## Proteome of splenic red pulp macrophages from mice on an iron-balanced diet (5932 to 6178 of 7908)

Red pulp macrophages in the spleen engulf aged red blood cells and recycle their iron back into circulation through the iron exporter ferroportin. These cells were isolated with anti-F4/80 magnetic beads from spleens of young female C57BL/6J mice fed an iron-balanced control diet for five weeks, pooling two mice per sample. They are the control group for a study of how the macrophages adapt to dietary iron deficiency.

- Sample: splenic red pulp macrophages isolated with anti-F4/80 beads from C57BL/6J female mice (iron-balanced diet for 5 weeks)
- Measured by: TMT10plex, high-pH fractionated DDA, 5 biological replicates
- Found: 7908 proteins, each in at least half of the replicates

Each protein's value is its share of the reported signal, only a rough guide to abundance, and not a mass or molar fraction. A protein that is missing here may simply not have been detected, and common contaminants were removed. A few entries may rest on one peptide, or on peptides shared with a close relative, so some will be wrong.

gene	accession	protein	share (ppm)
Hmmr	Q00547	Hyaluronan mediated motility receptor	13
Cldnd1	E0CY63	Claudin domain-containing protein 1	13
Tmem201	A2A8U2	Transmembrane protein 201	13
Mrps10	E9QJS0	28S ribosomal protein S10, mitochondrial	13
Dmac1	Q9CQ00	Distal membrane-arm assembly complex protein 1	13
Sh2d2a	Q9QXK9	SH2 domain-containing protein 2A	13
Gcsh	Q91WK5	Glycine cleavage system H protein, mitochondrial	13
Zfpm1	O35615	Zinc finger protein ZFPM1	13
Hipk1	O88904	Homeodomain-interacting protein kinase 1	13
Prkab1	Q542K0	5'-AMP-activated protein kinase subunit beta-1	13
Znf263	Q8CF60	Zinc finger protein 263	13
Nudt14	Q9D142	Uridine diphosphate glucose pyrophosphatase NUDT14	13
Btbd1	P58544	BTB/POZ domain-containing protein 1	13
Znf629	Q6A085	Zinc finger protein 629	13
Rrm2b	Q6PEE3	Ribonucleoside-diphosphate reductase subunit M2 B	13
8030462N17Rik	Q0VAW6	Protein 8030462N17Rik	13
St3gal1	P54751	CMP-N-acetylneuraminate-beta-galactosamide-alpha-2,3-sialyltransferase 1	13
Arl6ip4	D3YWC2	ADP-ribosylation factor-like 6 interacting protein 4	13
Galnt6	Q8C7U7	Polypeptide N-acetylgalactosaminyltransferase 6	13
Dhcr24	Q8VCH6	Delta(24)-sterol reductase	13
Fxn	O35943	Frataxin, mitochondrial	13
D6RI20	D6RI20	Haloacid dehalogenase-like hydrolase domain-containing protein 2	13
Fchsd2	Q3USJ8	F-BAR and double SH3 domains protein 2	13
Eif1ad	Q3THJ3	Probable RNA-binding protein EIF1AD	13
C6	E9Q6D8	Complement component C6	13
Ppfia2	B8QI34	Liprin-alpha 2	13
Ifitm3	Q9CQW9	Interferon-induced transmembrane protein 3	13
Nf1	Q04690	Neurofibromin	13
Dgki	D3YWQ0	Diacylglycerol kinase iota	13
Prdm15	E9Q8T2	PR domain zinc finger protein 15	13
Sh3tc1	G3X9F6	Protein Sh3tc1	13
Clcn6	A2A7F6	Chloride channel protein	13
Sec14l2	Q99J08	SEC14-like protein 2	13
Mrm1	Q99J25	rRNA methyltransferase 1, mitochondrial	13
Hemgn	Q9ERZ0	Hemogen	13
Dusp23	Q6NT99	Dual specificity protein phosphatase 23	13
Plekho1	F6VV25	Pleckstrin homology domain-containing family O member 1	13
Tyrobp	A0A140LHP7	TYRO protein tyrosine kinase-binding protein	13
Gle1	Q8R322	mRNA export factor GLE1	13
Cd3g	P11942	T-cell surface glycoprotein CD3 gamma chain	13
Abhd17b	Q7M759	Alpha/beta hydrolase domain-containing protein 17B	13
Cep43	Q66JX5	Centrosomal protein 43	13
Dtx2	Q8R3P2	Probable E3 ubiquitin-protein ligase DTX2	13
Mfsd8	Q8BH31	Major facilitator superfamily domain-containing protein 8	13
Mrps17	Q9CQE3	Small ribosomal subunit protein uS17m	13
Zfp958	F6R9A8	Protein Zfp958	13
Ciao2a	Q9DCL2	Cytosolic iron-sulfur assembly component 2A	13
Klhl42	B2KFS7	Kelch domain containing 5	13
Fbxo42	Q6PDJ6	F-box only protein 42	13
Zfp362	B1ASA5	Protein Zfp362	13
Isoc2b	Q9DCC7	Isochorismatase domain-containing protein 2B	13
Ulk3	Q3U3Q1	Serine/threonine-protein kinase ULK3	13
Igkv8-24	A0A140T8P5	Protein Igkv8-24	13
Dhx40	Q6PE54	Probable ATP-dependent RNA helicase DHX40	13
H2-Q10	P01898	H-2 class I histocompatibility antigen, Q10 alpha chain	13
Dnajb12	Q8C4C9	DnaJ (Hsp40) homolog, subfamily B, member 12, isoform CRA_d	13
Sirt3	D3YVQ5	NAD-dependent protein deacetylase sirtuin-3	13
Fam120b	Q6RI63	Constitutive coactivator of peroxisome proliferator-activated receptor gamma	13
Cfap157	Q0VFX2	Cilia- and flagella-associated protein 157	13
Wdr83	D6RGR4	WD repeat domain-containing protein 83	13
Fads1	Q920L1	Acyl-CoA (8-3)-desaturase	13
Bet1	O35623	BET1 homolog	13
Scamp5	Q9JKD3	Secretory carrier-associated membrane protein 5	13
Vkorc1	Q9CRC0	Vitamin K epoxide reductase complex subunit 1	13
Zfp91	E0CY81	E3 ubiquitin-protein ligase ZFP91	13
Homer3	Q99JP6	Homer protein homolog 3	13
Cd247	P24161	T-cell surface glycoprotein CD3 zeta chain	13
Suco	Q8C341	SUN domain-containing ossification factor	13
Timmdc1	Q8BUY5	Complex I assembly factor TIMMDC1, mitochondrial	13
H2-DMb2	Q31099	H2-M beta 2	13
Eme1	Q8BJW7	Structure-specific endonuclease subunit EME1	13
Ogfod3	Q9D136	2-oxoglutarate and iron-dependent oxygenase domain-containing protein 3	13
Daxx	G3UX50	Death domain-associated protein 6	13
Fxyd5	F8WJA1	FXYD domain-containing ion transport regulator 5	13
Fcgr3	A0A0B4J1M6	Low affinity immunoglobulin gamma Fc region receptor III	13
Ewsr1	Q5SUS9	RNA-binding protein EWS	13
Trim3	Q3TDT0	Tripartite motif-containing protein 3	13
Zhx1	P70121	Zinc fingers and homeoboxes protein 1	13
Klrk1	O54709	NKG2-D type II integral membrane protein	13
Slc41a3	G3X937	Solute carrier family 41 member 3	13
Rhoc	Q62159	Rho-related GTP-binding protein RhoC	13
Nrbp1	Q99J45	Nuclear receptor-binding protein	13
Mrps7	Q80X85	Small ribosomal subunit protein uS7m	13
B3glct	Q8BHT6	Beta-1,3-glucosyltransferase	13
Gstt1	Q64471	Glutathione S-transferase theta-1	13
Mpdu1	Q8R0J2	Mannose-P-dolichol utilization defect 1	13
Ydjc	Q14BV6	Carbohydrate deacetylase	13
Cfap418	Q3UJP5	Cilia- and flagella-associated protein 418	13
Cbx4	O55187	E3 SUMO-protein ligase CBX4	13
Ptms	Q9D0J8	Parathymosin	13
Smad3	Q8BUN5	Mothers against decapentaplegic homolog 3	13
App	P12023	Amyloid-beta precursor protein	13
Rapgef2	A0A0A6YWG7	Rap guanine nucleotide exchange factor 2	13
Clec4a	Q9QZ15	C-type lectin domain family 4 member A	13
Slc9a7	Q8BLV3	Sodium/hydrogen exchanger 7	13
Stxbp6	Q3TYA4	Syntaxin-binding protein 6	13
Slc37a4	Q9D1F9	Protein Slc37a4	13
Ino80b	A0A0R4J0C7	INO80 complex subunit B	13
Mrpl40	D3Z7C0	39S ribosomal protein L40, mitochondrial	13
Rsl24d1	E9PY85	Probable ribosome biogenesis protein RLP24	13
Pop5	Q9DB28	Ribonuclease P/MRP protein subunit POP5	13
Naa20	P61600	N-alpha-acetyltransferase 20	13
Herpud1	Q3TMN9	Homocysteine-inducible, endoplasmic reticulum stress-inducible, ubiquitin-like domain member 1, isoform CRA_b	13
Vamp4	O70480	Vesicle-associated membrane protein 4	13
Csf2ra	Q00941	Granulocyte-macrophage colony-stimulating factor receptor subunit alpha	13
4930523C07Rik	E9Q2T4	Protein 4930523C07Rik	13
Tdp2	Q9JJX7	Tyrosyl-DNA phosphodiesterase 2	13
Klhdc3	A0A0R4J0W0	Kelch domain containing 3, isoform CRA_a	13
Ciz1	A2AN61	CDKN1A interacting zinc finger protein 1, isoform CRA_d	13
Os9	Q8K2C7	Protein OS-9	13
Get4	Q9D1H7	Golgi to ER traffic protein 4 homolog	13
Paip2	Q9D6V8	Polyadenylate-binding protein-interacting protein 2	13
Sfn	O70456	14-3-3 protein sigma	13
Gps2	Q921N8	G protein pathway suppressor 2	13
Tbpl1	P62340	TATA box-binding protein-like 1	12
Emc4	Q9CZX9	ER membrane protein complex subunit 4	12
Abtb3	Q6GQW0	Ankyrin repeat- and BTB/POZ domain-containing protein 3	12
Ccdc9	D3YW42	Coiled-coil domain-containing protein 9	12
Bltp1	A2AAE1	Bridge-like lipid transfer protein family member 1	12
Cenpe	E9QKK1	Centromere-associated protein E	12
Ccne2	A2API1	Cyclin E2, isoform CRA_a	12
Slc26a11	Q80ZD3	Sodium-independent sulfate anion transporter	12
Cers6	H3BL08	Ceramide synthase 6	12
Spryd3	E9Q9B3	Protein Spryd3	12
Rnf181	D3YUJ1	E3 ubiquitin-protein ligase RNF181	12
Nrros	Q8BMT4	Transforming growth factor beta activator LRRC33	12
Prkag2	D3YUS1	5'-AMP-activated protein kinase subunit gamma-2	12
Lin7c	O88952	Protein lin-7 homolog C	12
Slc30a5	Q8R4H9	Proton-coupled zinc antiporter SLC30A5	12
Btnl10	Q9JK39	Butyrophilin-like protein 10	12
Kif14	E9Q3T3	Kinesin-like protein KIF14	12
Pgap3	A2A559	GPI-specific phospholipase A2-like PGAP3	12
Dynlt1	P51807	Dynein light chain Tctex-type 1	12
Gfod1	Q3UHD2	Glucose-fructose oxidoreductase domain-containing protein 1	12
Rassf3	Q99P51	Ras association domain-containing protein 3	12
Slco2a1	Q9EPT5	Solute carrier organic anion transporter family member 2A1	12
Trim41	Q5NCC2	E3 ubiquitin-protein ligase TRIM41	12
Ankrd46	Q8BTZ5	Ankyrin repeat domain-containing protein 46	12
Arl11	Q6P3A9	ADP-ribosylation factor-like protein 11	12
Ctu1	Q99J10	Cytoplasmic tRNA 2-thiolation protein 1	12
Dnah10	D3YYQ8	Protein Dnah10	12
Slc7a6os	Q7TPE5	Probable RNA polymerase II nuclear localization protein SLC7A6OS	12
Rbm15b	Q6PHZ5	Putative RNA-binding protein 15B	12
Csprs	Q99388	Component of Sp100-rs	12
Dennd11	A0A0J9YTZ0	Protein E330009J07Rik	12
Ttc36	Q8VBW8	Tetratricopeptide repeat protein 36	12
Q9CR55	Q9CR55	UPF0547 protein C16orf87 homolog	12
Ext2	E9Q1M5	Exostosin-2	12
Mrpl16	Q99N93	Large ribosomal subunit protein uL16m	12
Atp6ap2	Q1XID4	Renin receptor	12
Rnf130	Q5SVR5	E3 ubiquitin-protein ligase RNF130	12
Dnm1	A0A0J9YUE9	Dynamin-1	12
Zfp512b	B7ZCR6	Protein Zfp512b	12
Oasl2	Q9Z2F2	2'-5'-oligoadenylate synthase-like protein 2	12
Pknox1	O70477	Homeobox protein PKNOX1	12
Tfpt	F8WIZ9	TCF3 fusion partner homolog	12
Nsmce3	Q9CPR8	Non-structural maintenance of chromosomes element 3 homolog	12
D17Wsu92e	B2KF52	Protein ILRUN	12
Man1c1	Q6NXK9	alpha-1,2-Mannosidase	12
Ube3d	Q8BX13	E3 ubiquitin-protein ligase E3D	12
Ncoa1	P70365	Nuclear receptor coactivator 1	12
Kdm5c	P41230	Lysine-specific demethylase 5C	12
Ppp4r3b	Q922R5	Serine/threonine-protein phosphatase 4 regulatory subunit 3B	12
Knop1	H7BX94	Lysine-rich nucleolar protein 1	12
Herc6	F2Z461	E3 ISG15--protein ligase Herc6	12
Adam9	A0A140LHU0	Disintegrin and metalloproteinase domain-containing protein 9	12
Fap	G3UXR2	Prolyl endopeptidase FAP	12
Ddi1	Q9DAF3	Protein DDI1 homolog 1	12
Mettl18	Q9CZ09	Histidine protein methyltransferase 1 homolog	12
Serpina3m	Q03734	Serine protease inhibitor A3M	12
Tnxb	E9Q2T3	Protein Tnxb	12
Ufm1	D3YW97	Ubiquitin-fold modifier 1	12
Cenpq	Q9CPQ5	Centromere protein Q	12
Slc25a16	D3YVC9	Graves disease carrier protein homolog	12
Tanc1	E9QAF9	Protein TANC1	12
Slc46a1	Q6PEM8	Proton-coupled folate transporter	12
Igkv13-84	A0A140T8N3	Protein Igkv13-84	12
Lrrc14	Q8VC16	Leucine-rich repeat-containing protein 14	12
Mphosph10	Q810V0	U3 small nucleolar ribonucleoprotein protein MPP10	12
Tlr11	Q6R5P0	Toll-like receptor 11	12
Mrpl41	Q9CQN7	Large ribosomal subunit protein mL41	12
Ppp1r10	Q80W00	Serine/threonine-protein phosphatase 1 regulatory subunit 10	12
Plekhm2	A2ADE0	Pleckstrin homology domain-containing family M member 2	12
Tmem40	E9Q6I9	Transmembrane protein 40	12
Pigc	E0CXG9	Phosphatidylinositol N-acetylglucosaminyltransferase subunit C	12
Gpsm2	A2AEL5	G-protein-signaling modulator 2	12
Fam234a	Q8C0Z1	Protein FAM234A	12
Shfl	Q8CAK3	Shiftless antiviral inhibitor of ribosomal frameshifting protein homolog	12
Phf12	Q5SPL2	PHD finger protein 12	12
Fsaf1	Q8CIL4	40S small subunit processome assembly factor 1	12
Rragb	Q6NTA4	Ras-related GTP-binding protein B	12
Pparg	M1VPI1	Peroxisome proliferator activated receptor gamma	12
Aatk	B1AZF3	Serine/threonine-protein kinase LMTK1	12
Gpr183	Q3U6B2	G-protein coupled receptor 183	12
Mrps12	E9PUY1	28S ribosomal protein S12, mitochondrial	12
Ccdc43	E9Q2S9	Coiled-coil domain-containing protein 43	12
Flvcr1	B2RXV4	Choline/ethanolamine transporter FLVCR1	12
Nudt2	P56380	Bis(5'-nucleosyl)-tetraphosphatase [asymmetrical]	12
Prg3	Q9JL95	Proteoglycan 3	12
Tmem181a	Q3U3W2	Protein Tmem181a	12
Rnf167	Q91XF4	E3 ubiquitin-protein ligase RNF167	12
Larp4	E9Q066	La-related protein 4	12
Eepd1	Q3TGW2	Endonuclease/exonuclease/phosphatase family domain-containing protein 1	12
Nepro	Q8R2U2	Nucleolus and neural progenitor protein	12
Bub1b	Q9Z1S0	Mitotic checkpoint serine/threonine-protein kinase BUB1 beta	12
Thnsl1	Q149D1	Threonine synthase-like 1	12
Rrad	O88667	GTP-binding protein RAD	12
Cggbp1	Q8BHG9	CGG triplet repeat-binding protein 1	12
Ssu72	Q9CY97	RNA polymerase II subunit A C-terminal domain phosphatase SSU72	12
Dipk1a	Q9D6I7	Divergent protein kinase domain 1A	12
Fggy	A2AJL3	FGGY carbohydrate kinase domain-containing protein	12
Hspb1	P14602	Heat shock protein beta-1	12
Rab33b	O35963	Ras-related protein Rab-33B	12
Bag2	Q91YN9	BAG family molecular chaperone regulator 2	12
Ift25	Q9D6H2	Intraflagellar transport protein 25 homolog	12
Trim16	Q5SVT2	Tripartite motif-containing protein 16	12
Igkv12-44	A0A140T8M2	Protein Igkv12-44	12
Cep128	Q8BI22	Centrosomal protein of 128 kDa	12
Elp5	B1AR48	Elongator complex protein 5	12
Cdk5rap2	Q8K389	CDK5 regulatory subunit-associated protein 2	12
Ahsg	P29699	Alpha-2-HS-glycoprotein	12
Ltb	P41155	Lymphotoxin-beta	12
Xpr1	D3Z2B4	Xenotropic and polytropic retrovirus receptor 1	12
Agtpbp1	Q641K1	Cytosolic carboxypeptidase 1	12
Klra7	F8WJ94	Killer cell lectin-like receptor 7	12
Ap4s1	Q9WVL1	AP-4 complex subunit sigma-1	12
Glyctk	A0A0R4J1H2	Glycerate kinase	12
Hirip3	Q8BLH7	HIRA-interacting protein 3	12
Pex6	Q99LC9	Peroxisomal ATPase PEX6	12
Timeless	Q9R1X4	Protein timeless homolog	12
Edf1	Q9JMG1	Endothelial differentiation-related factor 1	12
Rab34	Q0PD20	Ras-related protein Rab-34	12
Rnf146	Q9CZW6	E3 ubiquitin-protein ligase RNF146	12
Elp6	A0A0H2UH13	Elongator complex protein 6	12
Etohi1	A2BFG8	Protein Etohi1	11
Gtpbp2	E9QA45	GTP-binding protein 2	11
Sdsl	Q8R238	Serine dehydratase-like	11
Med25	A0A140LHG7	Mediator of RNA polymerase II transcription subunit 25	11
Hax1	A0A0G2JDP0	HCLS1-associated protein X-1	11
Slc9a8	A2A464	Sodium/hydrogen exchanger	11
Uxt	Q9WTZ0	Protein UXT	11
Mbd1	A0A0R4J159	Methyl-CpG-binding domain protein 1	11
Phf1	Q9Z1B8	PHD finger protein 1	11
Naalad2	G3UWC2	N-acetylated alpha-linked acidic dipeptidase 2, isoform CRA_a	11
Gga2	Q6P5E6	ADP-ribosylation factor-binding protein GGA2	11
Klrd1	D3Z626	Natural killer cells antigen CD94	11
Dab2ip	A2AUX3	Disabled homolog 2-interacting protein	11